## PFKFB2 6-phosphofructo-2-kinase/fructose-2,6-bisphosphatase 2, Homo sapiens [O60825] (entries 1 to 243 of 486)

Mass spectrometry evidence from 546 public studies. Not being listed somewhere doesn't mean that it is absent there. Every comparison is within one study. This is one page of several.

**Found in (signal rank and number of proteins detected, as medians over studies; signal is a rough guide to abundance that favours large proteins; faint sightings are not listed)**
• MEL202 R625G-DEG cells  #190 of 7900 (1 study)
• oocytes  #290 of 1900 (1 study)
• SNU-C5 cells (Homo sapiens with Escherichia coli)  #640 of 9100 (1 study)
• SNU-C5 cells  #650 of 8000 (1 study)
• NCI-H660 cells  #760 of 9500 (1 study)
• colon goblet cells  #650 of 6800 (1 study)
• KM12C cells  #760 of 6800 (1 study)
• 2-cell embryo  #760 of 6100 (1 study)
• SW1463 cells  #940 of 8600 (1 study)
• pancreatic islets  #730 of 4700 (3 studies, 190 to 2300)
• retinal pigment epithelium  #910 of 7100 (1 study)
• olfactory bulb  #600 of 3000 (2 studies, 530 to 660)
• germinal vesicle oocytes  #920 of 6000 (1 study)
• iPSC-derived retinal pigment epithelium  #1000 of 7600 (1 study)
• KM12SM cells  #1000 of 6700 (1 study)
• Hs 766T cells  #660 of 2700 (1 study)
• BxPC-3 cells  #730 of 3300 (3 studies, 730 to 1500)
• transplanted colon organoids  #880 of 4700 (1 study)
• kidney tubulointerstitium  #1100 of 6800 (1 study)
• white matter  #1000 of 5200 (2 studies, 810 to 1200)
• COR-L24 cells  #1300 of 8500 (1 study)
• colon organoids  #1200 of 7500 (1 study)
• Panc 10.05 cells  #1100 of 5500 (1 study)
• blood neutrophils  #930 of 3800 (9 studies, middle half 790 to 1500)
• LS180 cells  #1600 of 11000 (1 study)
• left ventricle  #1100 of 5000 (5 studies, 740 to 1300)
• neutrophils  #880 of 3100 (4 studies, 250 to 1300)
• kidney tubules  #1200 of 5000 (1 study)
• heart left ventricle  #1100 of 4300 (4 studies, 890 to 1800)
• UPMD2 cells  #950 of 3200 (1 study)
• ABC-1 cells  #990 of 3300 (1 study)
• interventricular septum  #1300 of 5400 (1 study)
• sperm  #1100 of 4000 (7 studies, 650 to 1500)
• HCT-15 cells  #1300 of 5400 (1 study)
• enteroids  #1400 of 6300 (1 study)
• jejunal enterocytes  #1400 of 6200 (1 study)
• intestinal epithelial cell monolayers  #1400 of 5500 (1 study)
• HPAC cells  #1400 of 6100 (1 study)
• kidney cortex  #1300 of 4600 (2 studies, 1200 to 1300)
• OECM-1 cells  #1600 of 6700 (1 study)
• brainstem  #1200 of 4000 (1 study)
• left atrium  #1400 of 5300 (1 study)
• iPSC-derived microglia  #1600 of 6500 (3 studies, 1100 to 1900)
• Calu-3 cells (Homo sapiens with Severe acute respiratory syndrome coronavirus 2)  #1700 of 7400 (4 studies, 1300 to 2800)
• MDA-MB-468 cells  #1600 of 6700 (3 studies, 1200 to 3100)
• perirhinal cortex  #1400 of 4900 (1 study)
• JHOC-5 cells  #1700 of 6900 (2 studies, 1100 to 2200)
• stratum corneum  #1200 of 3500 (1 study)
• LS1034 cells  #1800 of 7900 (1 study)
• heart  #1300 of 4300 (2 studies, 1000 to 1700)
• jejunal mucosa  #1700 of 6400 (1 study)
• anterior lens capsule  #1500 of 5500 (1 study)
• CA1 region of hippocampus  #1500 of 5300 (1 study)
• ileum  #1200 of 3500 (1 study)
• intestinal organoid monolayers (Homo sapiens with microbial community)  #1700 of 6300 (1 study)
• cultured breast cell line  #1800 of 6900 (1 study)
• jejunal enteroids  #1800 of 6700 (1 study)
• blastocyst  #1600 of 5800 (1 study)
• HaCaT cells (Homo sapiens with Human alphaherpesvirus 1)  #1700 of 5800 (1 study)
• cervical squamous cell carcinoma cells  #1800 of 6300 (1 study)
• QH cells  #1300 of 3500 (1 study)
• adrenal gland  #1900 of 6900 (2 studies, 1500 to 2200)
• right atrium  #1600 of 5200 (2 studies)
• urine  #1100 of 2300 (1 study)
• kidney  #1500 of 4200 (4 studies, 1000 to 1800)
• SW1990 cells  #1900 of 7000 (1 study)
• colorectal adenoma  #1600 of 5200 (2 studies)
• HaCaT cells  #2100 of 8400 (3 studies, 1700 to 2900)
• skin  #1600 of 4700 (5 studies, 580 to 2700)
• dorsolateral prefrontal cortex  #1200 of 2800 (1 study)
• KM12 cells  #1900 of 6700 (1 study)
• colon mucosa  #1400 of 3700 (4 studies, 1200 to 1900)
• prefrontal cortex  #2100 of 8500 (1 study)
• PC-3 cells  #1900 of 6600 (8 studies, middle half 1700 to 2100)
• organotypic epidermis  #1900 of 6700 (1 study)
• GP2d cells  #1800 of 6200 (1 study)
• LNCaP cells  #1900 of 6300 (5 studies, 1800 to 3300)
• brain  #1600 of 4900 (4 studies, 920 to 2600)
• entorhinal cortex  #1600 of 4800 (1 study)
• urothelial cells  #2000 of 7500 (1 study)
• colorectal tumor  #1700 of 5100 (4 studies, 1600 to 2700)
• skeletal muscle  #1600 of 4200 (3 studies, 1200 to 2800)
• left ventricle myocardium  #1300 of 2700 (2 studies)
• urothelial cells (Homo sapiens with BK polyomavirus)  #2100 of 7500 (1 study)
• low-grade serous ovarian cancer cells  #1400 of 3400 (1 study)
• iris  #1300 of 2800 (1 study)
• prostate cancer cells  #2300 of 8400 (2 studies, 990 to 3500)
• MNT-1 cells  #1900 of 5800 (2 studies, 1700 to 2100)
• microglia  #2100 of 7200 (1 study)
• choroid plexus organoids  #2000 of 6300 (1 study)
• cerebral cortex  #1900 of 5500 (4 studies, 1700 to 2000)
• pancreatic neuroendocrine neoplasm  #2100 of 7000 (1 study)
• MCF7 and T47D cells  #2200 of 7400 (1 study)
• SK-MEL-28 cells  #2700 of 11000 (1 study)
• OCI-Ly1 cells  #2300 of 7900 (1 study)
• myocardium  #1400 of 2800 (1 study)
• BT-549 cells  #2300 of 7200 (2 studies)
• HCC1937 cells  #1700 of 4100 (1 study)
• A549-hACE2 cells  #2200 of 6700 (1 study)
• HCCLM3 cells  #2100 of 5800 (1 study)
• pleura  #2000 of 5500 (1 study)
• cerebral organoids  #2300 of 7200 (4 studies, 1700 to 4600)
• A549-hACE2 cells (Homo sapiens with Severe acute respiratory syndrome coronavirus 2)  #2200 of 6700 (1 study)
• temporal cortex  #1900 of 4800 (2 studies, 1700 to 2100)
• sensorimotor cortex  #1600 of 3200 (1 study)
• middle temporal gyrus  #1600 of 3200 (1 study)
• skin organoid epidermis  #2300 of 7100 (1 study)
• A431 cells  #2200 of 6200 (2 studies, 1900 to 2400)
• skeletal muscle fibers  #1600 of 3200 (1 study)
• colon  #1800 of 4400 (6 studies, 1100 to 2600)
• AGS cells  #2000 of 5300 (3 studies, 1700 to 2100)
• LM3 cells  #2000 of 5300 (1 study)
• Caco-2 cells  #2000 of 4900 (6 studies, 1400 to 4000)
• liver metastasis  #2400 of 7000 (1 study)
• MFM223 and MDA-MB-231 cells  #2400 of 6900 (1 study)
• Caco-2 cells (Homo sapiens with Severe acute respiratory syndrome coronavirus 2)  #2000 of 5100 (4 studies, 960 to 2700)
• keratinocytes  #1800 of 4000 (4 studies, 130 to 3200)
• Calu-3 cells  #2500 of 7400 (2 studies, 2200 to 2800)
• SW480 cells  #2600 of 7900 (5 studies, 1600 to 3400)
• H4 neuroglioma cells  #1700 of 3500 (1 study)
• pancreatic stroma  #2100 of 5300 (1 study)
• H460 cells  #2400 of 6500 (1 study)
• DU145 cells  #2300 of 6200 (2 studies, 1900 to 2800)
• MM.1S cells  #2500 of 6900 (4 studies, 1400 to 2900)
• esophagus  #2300 of 5900 (2 studies, 1800 to 2800)
• OE33 cells  #2200 of 5500 (1 study)
• Panc-1 cells  #2400 of 6600 (5 studies, 830 to 4600)
• HGEK-16 gingival keratinocytes (Homo sapiens with Aggregatibacter aphrophilus)  #1700 of 3300 (1 study)
• SCC13 cells  #2000 of 4400 (1 study)
• kidney tubular epithelial cells  #2900 of 9200 (1 study)
• AsPC-1 cells  #2200 of 5300 (2 studies, 2200 to 2300)
• low-density neutrophils  #1700 of 3200 (1 study)
• melanoma  #2600 of 7300 (3 studies, 1400 to 3100)
• Ishikawa cells  #2200 of 5400 (2 studies, 2100 to 2300)
• breast tumor  #2100 of 4600 (3 studies, 2000 to 2800)
• hippocampus  #2000 of 4200 (3 studies, 1600 to 2100)
• right ventricle myocardium  #1600 of 2600 (1 study)
• motor cortex  #1700 of 3000 (1 study)
• dentate gyrus  #2200 of 4900 (1 study)
• Jurkat cells  #2700 of 7500 (8 studies, middle half 2400 to 4100)
• honeycomb cyst airway  #1900 of 3500 (1 study)
• NUGC cells  #1500 of 2200 (1 study)
• gastric cancer cell lines  #2800 of 7500 (1 study)
• pancreatic tumor  #2900 of 8200 (2 studies, 2000 to 3800)
• A-498 cells  #2800 of 7400 (1 study)
• T47D cells  #2300 of 5200 (6 studies, 1400 to 3000)
• pluripotent stem cells  #2400 of 5600 (1 study)
• LS174T cells  #2200 of 4700 (2 studies, 1400 to 3100)
• sputum  #1700 of 2600 (1 study)
• substantia nigra  #2300 of 5000 (2 studies, 1300 to 3300)
• hippocampal graft (Homo sapiens with Mus musculus)  #2900 of 7600 (1 study)
• WM239A cells  #2800 of 7200 (1 study)
• BT-20 cells  #2600 of 6000 (2 studies, 2500 to 2600)
• K562 cells  #2700 of 6500 (18 studies, middle half 2100 to 3400)
• tumor  #2600 of 6200 (1 study)
• patient-derived tumoroids  #2700 of 6600 (1 study)
• bone marrow plasma cells  #2100 of 3900 (1 study)
• H441 cells  #2900 of 7700 (2 studies, 2500 to 3300)
• HGEK-16 gingival keratinocytes (Homo sapiens with Aggregatibacter aphrophilus with Aggregatibacter actinomycetemcomitans)  #1900 of 3300 (1 study)
• HGEK-16 gingival keratinocytes (Homo sapiens with Aggregatibacter actinomycetemcomitans)  #1900 of 3300 (1 study)
• SK-BR-3 cells  #2500 of 5700 (2 studies, 2100 to 2900)
• lentoid bodies  #3100 of 8700 (1 study)
• rectal cancer  #2100 of 4000 (1 study)
• HFFF2 cells (Homo sapiens with Human betaherpesvirus 5)  #2800 of 6800 (1 study)
• HGEK-16 gingival keratinocytes  #1900 of 3100 (1 study)
• epithelium overlying fibroblastic foci  #1700 of 2500 (1 study)
• SW620 cells  #2800 of 6800 (3 studies, 2200 to 3300)
• NCI-H292 cells  #2600 of 6000 (1 study)
• exocrine pancreas parenchyma  #1700 of 2500 (1 study)
• intestine  #1700 of 2600 (1 study)
• A431/CCKBR cells  #2000 of 3500 (1 study)
• colorectal cancer organoids  #2700 of 6300 (2 studies, 2000 to 3500)
• trophectoderm-like cells  #3200 of 8600 (1 study)
• CHME3 cells  #2100 of 3800 (1 study)
• A2780 cells  #3000 of 7600 (2 studies, 3000 to 3100)
• epidermis of skin equivalent  #2100 of 3700 (1 study)
• right atrial appendage  #2200 of 3900 (1 study)
• lung tumor  #2800 of 6600 (3 studies, 2800 to 2900)
• medulla oblongata  #1900 of 2900 (1 study)
• tear fluid  #2000 of 3100 (3 studies, 1800 to 2100)
• U2OS cells  #2900 of 6600 (13 studies, middle half 2200 to 3300)
• HEK293T cells  #3000 of 7100 (18 studies, middle half 2300 to 3600)
• NB1 cells  #3200 of 8300 (2 studies, 1400 to 5100)
• SCaBER cells  #2600 of 5400 (1 study)
• LNCaP AI cells  #2900 of 6700 (1 study)
• parietal cortex  #2200 of 3700 (1 study)
• DLD-1 cells  #3400 of 9300 (2 studies, 3300 to 3500)
• liver  #2700 of 6000 (5 studies, 2200 to 4100)
• TT cells  #3200 of 8100 (1 study)
• urothelial tumoroids  #2200 of 3800 (1 study)
• soleus muscle  #2400 of 4700 (2 studies, 1600 to 3300)
• prostate cancer organoids  #3000 of 7100 (1 study)
• bronchoalveolar lavage fluid  #2400 of 4600 (1 study)
• iPSC-derived midbrain dopaminergic neurons  #3000 of 6800 (2 studies, 2200 to 3700)
• breast  #2900 of 6600 (2 studies, 2800 to 3000)
• fibroblastic foci  #1900 of 2700 (1 study)
• HFFF-TERT fibroblasts (Homo sapiens with Human betaherpesvirus 5)  #3200 of 7800 (1 study)
• ARPE-19 cells  #3000 of 6600 (2 studies, 2100 to 3900)
• iPSC-derived cortical neurons  #2500 of 4600 (1 study)
• telencephalic organoids  #2800 of 5900 (1 study)
• SaOS-2 cells  #3100 of 7000 (1 study)
• premotor cortex  #2200 of 3700 (1 study)
• occipital cortex  #2300 of 3800 (1 study)
• A549-ACE2 cells (Homo sapiens with Severe acute respiratory syndrome coronavirus 2)  #2900 of 6300 (1 study)
• Ewing sarcoma cells  #3200 of 7300 (1 study)
• ovarian clear cell carcinoma cells  #2900 of 6100 (1 study)
• frontal cortex  #2300 of 3900 (4 studies, 1100 to 2400)
• KYSE-270 cells  #3400 of 8300 (1 study)
• pancreas  #3000 of 6300 (2 studies, 1800 to 4100)
• bronchial epithelial cells (Homo sapiens with Severe acute respiratory syndrome-related coronavirus)  #2800 of 5400 (1 study)
• cultured cancer cells  #3400 of 8300 (1 study)
• EGI-1 cells  #2900 of 5800 (1 study)
• vertebra bone marrow  #2800 of 5400 (1 study)
• MCF10A cells  #3300 of 7400 (3 studies, 3000 to 4500)
• Hep3B2.1-7 cells  #3100 of 6600 (1 study)
• cortical organoids  #2800 of 5400 (2 studies, 2400 to 3300)
• bronchial epithelial cells (Homo sapiens with Severe acute respiratory syndrome coronavirus 2)  #2800 of 5400 (1 study)
• induced neurons  #3300 of 7600 (3 studies, 3300 to 5800)
• craniopharyngioma  #2300 of 3600 (1 study)
• HMC3 cells  #3500 of 8200 (1 study)
• limbal epithelial stem cells  #2500 of 4100 (1 study)
• A549-ACE2 cells  #3100 of 6300 (1 study)
• exocrine pancreas  #3200 of 6700 (1 study)
• bronchial epithelial cells  #2900 of 5500 (1 study)
• midbrain organoids  #3100 of 6300 (1 study)
• 22Rv1 cells  #2800 of 5200 (5 studies, 1100 to 3100)
• colon cancer cells  #3100 of 6100 (1 study)
• MCF-7 cells  #3400 of 7400 (11 studies, middle half 2800 to 3900)
• PSN1 cells  #3800 of 8900 (1 study)
• BT-474 cells  #3100 of 6100 (3 studies, 2500 to 3700)
• OV81.2 cells  #3400 of 7200 (1 study)
• KM12L4a cells  #3100 of 5600 (1 study)
• HCT116 cells  #3300 of 6700 (15 studies, middle half 2800 to 3700)
• MDA-MB-415 cells  #2600 of 4000 (1 study)
• NIH:OVCAR-3 cells  #2900 of 4900 (1 study)
• iPSC-derived astrocytes (Homo sapiens with JC polyomavirus)  #3600 of 7600 (1 study)
• N/TERT keratinocytes  #2800 of 4700 (1 study)
• HMy2.C1R cells  #3600 of 7700 (1 study)
• OVSAHO cells  #2900 of 5000 (1 study)
• nasal epithelium ALI culture  #2700 of 4300 (1 study)
• RKO cells  #3400 of 6600 (4 studies, 1500 to 5100)
• monocyte-derived macrophages  #3200 of 5700 (1 study)
• iPSC-derived macrophages  #2800 of 4500 (4 studies, 690 to 4300)